Title: Carboxylic ester hydrolase (pnbA) in Staphylococcus aureus [A0A0H2XHF0]

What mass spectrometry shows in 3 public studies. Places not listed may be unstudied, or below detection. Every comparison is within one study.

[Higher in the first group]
* pooled human serum (2 h) vs RPMI 1640 medium (2 h) — Staphylococcus aureus strain BPH2819 cultured cells — 1.7x (n=6)
* 6 h vs 3 h of growth — cells of Staphylococcus aureus USA300 LAC grown in TSB — 4.6x (n=4)
* 16 h vs 3 h of growth — cells of Staphylococcus aureus USA300 LAC grown in TSB — 12x (n=4)

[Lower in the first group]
* Stk1 (pknB) disruption vs control sdrE disruption — Staphylococcus aureus USA300 JE2 transposon mutants grown overnight in Todd Hewitt broth — 1.6x (n=4)